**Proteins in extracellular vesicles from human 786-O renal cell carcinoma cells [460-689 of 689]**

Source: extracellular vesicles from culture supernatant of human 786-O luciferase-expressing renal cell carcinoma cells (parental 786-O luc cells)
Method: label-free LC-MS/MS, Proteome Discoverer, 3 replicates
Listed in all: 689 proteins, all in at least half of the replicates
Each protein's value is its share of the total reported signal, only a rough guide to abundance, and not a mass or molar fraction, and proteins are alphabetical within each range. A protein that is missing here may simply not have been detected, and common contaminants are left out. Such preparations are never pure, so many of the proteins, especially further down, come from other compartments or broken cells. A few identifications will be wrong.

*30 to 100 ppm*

| symbol | description | annotated in |
| --- | --- | --- |
| ABCC1 | Multidrug resistance-associated protein 1 | cell membrane and basolateral cell membrane |
| ABI1 | Abl interactor 1 | cytoplasm and nucleus |
| ACAT2 | Acetyl-CoA acetyltransferase, cytosolic | cytoplasm and cytosol |
| ACOT7 | Cytosolic acyl coenzyme A thioester hydrolase | cytoplasm and cytosol |
| ADAMTS13 | A disintegrin and metalloproteinase with thrombospondin motifs 13 | secreted |
| ADGRG1 | Adhesion G-protein coupled receptor G1 | cell membrane and secreted |
| AHNAK | Neuroblast differentiation-associated protein AHNAK | nucleus |
| ALDOC | Fructose-bisphosphate aldolase C |  |
| AMY1A | Alpha-amylase 1 |  |
| ANO6 | Anoctamin-6 | cell membrane |
| AP1G1 | AP-1 complex subunit gamma-1 | Golgi and cytoplasmic vesicle |
| AP2B1 | AP-2 complex subunit beta | cell membrane and membrane |
| APMAP | Adipocyte plasma membrane-associated protein | membrane |
| ARCN1 | Coatomer subunit delta | cytoplasm and Golgi |
| ARG1 | Arginase-1 | cytoplasm and cytoplasmic granule |
| ARHGDIA | Rho GDP-dissociation inhibitor 1 | cytoplasm |
| ARL8B | ADP-ribosylation factor-like protein 8B | late endosome membrane and lysosome |
| ATP2B4 | Plasma membrane calcium-transporting ATPase 4 | cell membrane and cell projection |
| ATP5F1A | ATP synthase F(1) complex subunit alpha, mitochondrial | mitochondrion and cell membrane |
| ATP6V1E1 | V-type proton ATPase subunit E 1 | apical cell membrane and cytoplasmic vesicle |
| B4GALT1 | Beta-1,4-galactosyltransferase 1 | Golgi and cell membrane |
| BLMH | Bleomycin hydrolase | cytoplasm and cytoplasmic granule |
| BROX | BRO1 domain-containing protein BROX | nucleus |
| CAPG | Macrophage-capping protein | nucleus and cytoplasm |
| CAPNS1 | Calpain small subunit 1 | cytoplasm and cell membrane |
| CHMP1B | Charged multivesicular body protein 1b | cytoplasm and cytosol |
| CKAP5 | Cytoskeleton-associated protein 5 | cytoplasm and cytoskeleton |
| CLASP1 | CLIP-associating protein 1 | cytoplasm and cytoskeleton |
| COPZ1 | Coatomer subunit zeta-1 | cytoplasm and Golgi |
| CS | Citrate synthase, mitochondrial | mitochondrion |
| CTNND1 | Catenin delta-1 | cell junction and adherens junction |
| CUL2 | Cullin-2 | nucleus |
| CUL4B | Cullin-4B | cytoplasm and nucleus |
| DNAJA2 | DnaJ homolog subfamily A member 2 | membrane |
| DPYS | Dihydropyrimidinase |  |
| DRG1 | Developmentally-regulated GTP-binding protein 1 | nucleus and cytoplasm |
| ECPAS | Proteasome adapter and scaffold protein ECM29 | endoplasmic reticulum and endosome |
| EHD2 | EH domain-containing protein 2 | cell membrane and membrane |
| EIF3A | Eukaryotic translation initiation factor 3 subunit A | cytoplasm |
| EIF3L | Eukaryotic translation initiation factor 3 subunit L | cytoplasm |
| EIF4G1 | Eukaryotic translation initiation factor 4 gamma 1 | cytoplasm and nucleus |
| EIF5A | Eukaryotic translation initiation factor 5A-1 | cytoplasm and nucleus |
| EIF5B | Eukaryotic translation initiation factor 5B | cytoplasm |
| ESYT1 | Extended synaptotagmin-1 | endoplasmic reticulum and cell membrane |
| F11R | Junctional adhesion molecule A | cell junction and tight junction |
| FAM114A1 | Protein NOXP20 | cytoplasm |
| FAM171A1 | Protein FAM171A1 | cell membrane |
| FH | Fumarate hydratase, mitochondrial | mitochondrion and cytoplasm |
| FMNL1 | Formin-like protein 1 | cytoplasm and cell membrane |
| GART | Trifunctional purine biosynthetic protein adenosine-3 |  |
| GFPT1 | Glutamine--fructose-6-phosphate aminotransferase [isomerizing] 1 |  |
| GGA1 | ADP-ribosylation factor-binding protein GGA1 | Golgi and endosome membrane |
| GLIPR2 | Golgi-associated plant pathogenesis-related protein 1 | Golgi |
| GOLGA7 | Golgin subfamily A member 7 | Golgi |
| GSTO1 | Glutathione S-transferase omega-1 | cytoplasm and cytosol |
| GSTP1 | Glutathione S-transferase P | cytoplasm and mitochondrion |
| HEG1 | Protein HEG homolog 1 | cell membrane and cell junction |
| HGS | Hepatocyte growth factor-regulated tyrosine kinase substrate | cytoplasm and early endosome membrane |
| HMGCS1 | Hydroxymethylglutaryl-CoA synthase, cytoplasmic | cytoplasm |
| HNRNPC | Heterogeneous nuclear ribonucleoproteins C1/C2 | nucleus |
| HNRNPR | Heterogeneous nuclear ribonucleoprotein R | nucleus and microsome |
| HNRNPU | Heterogeneous nuclear ribonucleoprotein U | nucleus and chromosome |
| HPRT1 | Hypoxanthine-guanine phosphoribosyltransferase | cytoplasm |
| HSPA2 | Heat shock-related 70 kDa protein 2 | cytoplasm and cytoskeleton |
| ILF2 | Interleukin enhancer-binding factor 2 | nucleus and nucleolus |
| ITGA5 | Integrin alpha-5 | cell membrane and cell junction |
| ITGB5 | Integrin beta-5 | cell membrane |
| KCNMA1 | Calcium-activated potassium channel subunit alpha-1 | cell membrane |
| KPNA2 | Importin subunit alpha-1 | cytoplasm and nucleus |
| KRT18 | Keratin, type I cytoskeletal 18 | nucleus and cytoplasm |
| KRT8 | Keratin, type II cytoskeletal 8 | cytoplasm and nucleus |
| LASP1 | LIM and SH3 domain protein 1 | cytoplasm and cell cortex |
| LMAN1 | Protein ERGIC-53 | endoplasmic reticulum and Golgi |
| LMNA | Prelamin-A/C | nucleus and nucleoplasm |
| LRRN4 | Leucine-rich repeat neuronal protein 4 | membrane |
| MAPK1 | Mitogen-activated protein kinase 1 | cytoplasm and cytoskeleton |
| MAPRE2 | Microtubule-associated protein RP/EB family member 2 | cytoplasm and cytoskeleton |
| MDH2 | Malate dehydrogenase, mitochondrial | mitochondrion |
| MEAK7 | MTOR-associated protein MEAK7 | membrane and cytoplasm |
| MPP1 | 55 kDa erythrocyte membrane protein | cell membrane and cell projection |
| NANS | N-acetylneuraminate-9-phosphate synthase |  |
| NCEH1 | Neutral cholesterol ester hydrolase 1 | cell membrane and microsome |
| NCKAP1 | Nck-associated protein 1 | cell membrane and cell projection |
| NCSTN | Nicastrin | membrane and cytoplasmic vesicle membrane |
| NIBAN1 | Protein Niban 1 | cytoplasm and membrane |
| NOTCH2 | Neurogenic locus notch homolog protein 2 | cell membrane and nucleus |
| NSF | Vesicle-fusing ATPase | cytoplasm |
| PAFAH1B1 | Platelet-activating factor acetylhydrolase IB subunit beta | cytoplasm and cytoskeleton |
| PDE5A | cGMP-specific 3',5'-cyclic phosphodiesterase |  |
| PDIA3 | Protein disulfide-isomerase A3 | endoplasmic reticulum and melanosome |
| PFN1 | Profilin-1 | cytoplasm and cytoskeleton |
| PGLS | 6-phosphogluconolactonase | cytoplasm |
| PIP5K1A | Phosphatidylinositol 4-phosphate 5-kinase type-1 alpha | cell membrane and cytoplasm |
| PKP1 | Plakophilin-1 | cell junction and desmosome |
| PLCB4 | 1-phosphatidylinositol 4,5-bisphosphate phosphodiesterase beta-4 | cell membrane |
| PLEC | Plectin | cytoplasm and cytoskeleton |
| PLXNA1 | Plexin-A1 | cell membrane |
| PPP2CB | Serine/threonine-protein phosphatase 2A catalytic subunit beta isoform | cytoplasm and nucleus |
| PRKAR1A | cAMP-dependent protein kinase type I-alpha regulatory subunit | cell membrane |
| PRPS1 | Ribose-phosphate pyrophosphokinase 1 |  |
| PSMA7 | Proteasome subunit alpha type-7 | cytoplasm and nucleus |
| PSMC1 | 26S proteasome regulatory subunit 4 | cytoplasm and nucleus |
| PSMC5 | 26S proteasome regulatory subunit 8 | cytoplasm and nucleus |
| PSMD1 | 26S proteasome non-ATPase regulatory subunit 1 |  |
| PSMD6 | 26S proteasome non-ATPase regulatory subunit 6 |  |
| PSME3 | Proteasome activator complex subunit 3 | nucleus and cytoplasm |
| PTBP1 | Polypyrimidine tract-binding protein 1 | nucleus |
| PYGB | Glycogen phosphorylase, brain form |  |
| RAB21 | Ras-related protein Rab-21 | endoplasmic reticulum and Golgi |
| RAB5A | Ras-related protein Rab-5A | cell membrane and early endosome membrane |
| RHEB | GTP-binding protein Rheb | endomembrane system and lysosome |
| RPL14 | Large ribosomal subunit protein eL14 | cytoplasm |
| RPL17 | Large ribosomal subunit protein uL22 | cytoplasm |
| RPL18A | Large ribosomal subunit protein eL20 | cytoplasm |
| RPS15A | Small ribosomal subunit protein uS8 | cytoplasm and nucleus |
| RPS21 | Small ribosomal subunit protein eS21 | cytoplasm and cytosol |
| RPS7 | Small ribosomal subunit protein eS7 | cytoplasm and cytoskeleton |
| RRAS | Ras-related protein R-Ras | cell membrane |
| RRM1 | Ribonucleoside-diphosphate reductase large subunit | cytoplasm |
| RUVBL1 | RuvB-like 1 | nucleus and nucleoplasm |
| RUVBL2 | RuvB-like 2 | nucleus and nucleoplasm |
| SARS1 | Serine--tRNA ligase, cytoplasmic | cytoplasm and nucleus |
| SH3GLB1 | Endophilin-B1 | cytoplasm and Golgi |
| SIRPA | Tyrosine-protein phosphatase non-receptor type substrate 1 | membrane |
| SLC38A2 | Sodium-coupled neutral amino acid symporter 2 | cell membrane |
| SLC6A8 | Sodium- and chloride-dependent creatine transporter 1 | cell membrane and apical cell membrane |
| SLC7A1 | High affinity cationic amino acid transporter 1 | cell membrane |
| SNX1 | Sorting nexin-1 | endosome membrane and Golgi |
| SRPX | Sushi repeat-containing protein SRPX | cell surface |
| SRSF1 | Serine/arginine-rich splicing factor 1 | cytoplasm and nucleus |
| ST13 | Hsc70-interacting protein | cytoplasm |
| STAT1 | Signal transducer and activator of transcription 1-alpha/beta | cytoplasm and nucleus |
| STXBP3 | Syntaxin-binding protein 3 | cytoplasm and cytosol |
| TAOK1 | Serine/threonine-protein kinase TAO1 | cytoplasm |
| TCOF1 | Treacle protein | nucleus and nucleolus |
| TENM3 | Teneurin-3 | cell membrane and cell projection |
| TKFC | Triokinase/FMN cyclase |  |
| TMEM106B | Transmembrane protein 106B | late endosome membrane and lysosome |
| TMEM59 | Transmembrane protein 59 | late endosome membrane and lysosome |
| TNIK | TRAF2 and NCK-interacting protein kinase | nucleus and cytoplasm |
| TNPO1 | Transportin-1 | cytoplasm and nucleus |
| TPM3 | Tropomyosin alpha-3 chain | cytoplasm and cytoskeleton |
| TXNRD1 | Thioredoxin reductase 1, cytoplasmic | cytoplasm and nucleus |
| UAP1 | UDP-N-acetylhexosamine pyrophosphorylase | cytoplasm and cytosol |
| UBE2O | (E3-independent) E2 ubiquitin-conjugating enzyme | cytoplasm and nucleus |
| UXS1 | UDP-glucuronic acid decarboxylase 1 | Golgi |
| VPS4B | Vacuolar protein sorting-associated protein 4B | late endosome membrane |
| XRCC5 | X-ray repair cross-complementing protein 5 | nucleus and nucleolus |
| ZYX | Zyxin | cytoplasm and cytoskeleton |

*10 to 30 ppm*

| gene name | name | annotated in |
| --- | --- | --- |
| ACADVL | Very long-chain specific acyl-CoA dehydrogenase, mitochondrial | mitochondrion |
| ATG3 | Ubiquitin-like-conjugating enzyme ATG3 | cytoplasm |
| BAG6 | Large proline-rich protein BAG6 | cytoplasm and cytosol |
| BAIAP2 | BAR/IMD domain-containing adapter protein 2 | cytoplasm and membrane |
| COL1A1 | Collagen alpha-1(I) chain | secreted and extracellular space |
| CPNE8 | Copine-8 |  |
| CTSA | Lysosomal protective protein | lysosome |
| DDX3X | ATP-dependent RNA helicase DDX3X | cell membrane and nucleus |
| DEK | Protein DEK | nucleus |
| DPYD | Dihydropyrimidine dehydrogenase [NADP(+)] | cytoplasm |
| DSG3 | Desmoglein-3 | cell membrane and cell junction |
| DSG4 | Desmoglein-4 | cell membrane and cell junction |
| ECE1 | Endothelin-converting enzyme 1 | cell membrane |
| EFHD2 | EF-hand domain-containing protein D2 | membrane raft |
| EIF2S3 | Eukaryotic translation initiation factor 2 subunit 3 | cytoplasm and cytosol |
| EPHX1 | Epoxide hydrolase 1 | microsome membrane and endoplasmic reticulum |
| FABP5 | Fatty acid-binding protein 5 | cytoplasm and nucleus |
| GPRC5A | Retinoic acid-induced protein 3 | cell membrane and cytoplasmic vesicle membrane |
| GRB2 | Growth factor receptor-bound protein 2 | nucleus and cytoplasm |
| HADHA | Trifunctional enzyme subunit alpha, mitochondrial | mitochondrion |
| HEPHL1 | Ferroxidase HEPHL1 | membrane |
| HK1 | Hexokinase-1 | mitochondrion and cytoplasm |
| IFNGR1 | Interferon gamma receptor 1 | cell membrane |
| IL4I1 | L-amino-acid oxidase | secreted and lysosome |
| ILDR2 | Immunoglobulin-like domain-containing receptor 2 | endoplasmic reticulum and cell junction |
| KYNU | Kynureninase | cytoplasm and cytosol |
| LAMC1 | Laminin subunit gamma-1 | secreted and extracellular space |
| LAMTOR1 | Ragulator complex protein LAMTOR1 | lysosome and late endosome membrane |
| LANCL1 | Glutathione S-transferase LANCL1 | cytoplasm and cell membrane |
| LGALS3 | Galectin-3 | cytoplasm and nucleus |
| NARS1 | Asparagine--tRNA ligase, cytoplasmic | cytoplasm |
| NEU2 | Sialidase-2 | cytoplasm and cytosol |
| NPTN | Neuroplastin | cell membrane and postsynaptic density |
| PDIA6 | Protein disulfide-isomerase A6 | endoplasmic reticulum and cell membrane |
| PDZK1 | Na(+)/H(+) exchange regulatory cofactor NHE-RF3 | membrane and cell membrane |
| PFKL | ATP-dependent 6-phosphofructokinase, liver type | cytoplasm |
| PHB1 | Prohibitin 1 | mitochondrion and nucleus |
| PITHD1 | PITH domain-containing protein 1 | cytoplasm |
| PLD3 | 5'-3' exonuclease PLD3 | endoplasmic reticulum and lysosome |
| PRDX2 | Peroxiredoxin-2 | cytoplasm |
| PREP | Prolyl endopeptidase | cytoplasm |
| PSMA6 | Proteasome subunit alpha type-6 | cytoplasm and nucleus |
| PSMC3 | 26S proteasome regulatory subunit 6A | cytoplasm and nucleus |
| PSMD13 | 26S proteasome non-ATPase regulatory subunit 13 |  |
| RPL15 | Large ribosomal subunit protein eL15 | cytoplasm |
| RPL38 | Large ribosomal subunit protein eL38 | cytoplasm |
| RPLP2 | Large ribosomal subunit protein P2 |  |
| RPS10 | Small ribosomal subunit protein eS10 | cytoplasm and nucleus |
| RPS16 | Small ribosomal subunit protein uS9 | cytoplasm and nucleus |
| RPS6KA3 | Ribosomal protein S6 kinase alpha-3 | nucleus and cytoplasm |
| SELENBP1 | Methanethiol oxidase | nucleus and cytoplasm |
| SERPINB13 | Serpin B13 | cytoplasm |
| SLC39A14 | Metal cation symporter ZIP14 | cell membrane and apical cell membrane |
| SNTB2 | Beta-2-syntrophin | membrane and cytoplasmic vesicle |
| SPTBN1 | Spectrin beta chain, non-erythrocytic 1 | cytoplasm and cytoskeleton |
| SRRM2 | Serine/arginine repetitive matrix protein 2 | nucleus |
| SUPT16H | FACT complex subunit SPT16 | nucleus and chromosome |
| TRAP1 | Heat shock protein 75 kDa, mitochondrial | mitochondrion |
| TUBB2A | Tubulin beta-2A chain | cytoplasm and cytoskeleton |
| TXN | Thioredoxin | nucleus and cytoplasm |
| VAMP3 | Vesicle-associated membrane protein 3 | early endosome membrane and recycling endosome membrane |
| VAMP7 | Vesicle-associated membrane protein 7 | cytoplasmic vesicle and secretory vesicle membrane |
| WARS1 | Tryptophan--tRNA ligase, cytoplasmic | cytoplasm |

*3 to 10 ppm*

| gene | protein | annotated in |
| --- | --- | --- |
| ACLY | ATP-citrate synthase | cytoplasm and cytosol |
| AP3B1 | AP-3 complex subunit beta-1 | cytoplasmic vesicle and clathrin-coated vesicle membrane |
| CRYAB | Alpha-crystallin B chain | cytoplasm and nucleus |
| ERLIN1 | Erlin-1 | endoplasmic reticulum |
| FASN | Fatty acid synthase | cytoplasm and melanosome |
| G6PD | Glucose-6-phosphate 1-dehydrogenase | cytoplasm and cytosol |
| HNRNPH1 | Heterogeneous nuclear ribonucleoprotein H | nucleus and nucleoplasm |
| HSPE1 | 10 kDa heat shock protein, mitochondrial | mitochondrion |
| PEBP1 | Phosphatidylethanolamine-binding protein 1 | cytoplasm |
| PHB2 | Prohibitin-2 | mitochondrion and cytoplasm |
| PPME1 | Protein phosphatase methylesterase 1 |  |
| SEC31A | Protein transport protein Sec31A | cytoplasm and cytoplasmic vesicle |
| SERPINB5 | Serpin B5 | secreted and extracellular space |

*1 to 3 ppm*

| symbol | name | annotated in |
| --- | --- | --- |
| ABCA1 | Phospholipid-transporting ATPase ABCA1 | cell membrane and endosome |
| COL6A3 | Collagen alpha-3(VI) chain | secreted and extracellular space |
| GGCT | Gamma-glutamylcyclotransferase |  |
| HEXB | Beta-hexosaminidase subunit beta | lysosome and cytoplasmic vesicle |
| PADI3 | Protein-arginine deiminase type-3 | cytoplasm |